LOC100051878, Cytochrome b-c1 complex subunit 6, Equus caballus [A0A9L0TQM9]

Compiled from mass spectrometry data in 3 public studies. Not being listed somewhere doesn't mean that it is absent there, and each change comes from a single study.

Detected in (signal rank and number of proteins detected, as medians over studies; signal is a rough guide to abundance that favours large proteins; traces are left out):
- left ventricle — rank 320 of 2700 (1 study)
- right atrium — rank 360 of 3000 (1 study)
- left atrium — rank 470 of 2800 (2 studies, 390 to 560)
- superficial digital flexor tendon — rank 2000 of 4600 (1 study)
- common digital extensor tendon — rank 2100 of 3800 (1 study)
- deep digital flexor tendon — rank 2400 of 3900 (1 study)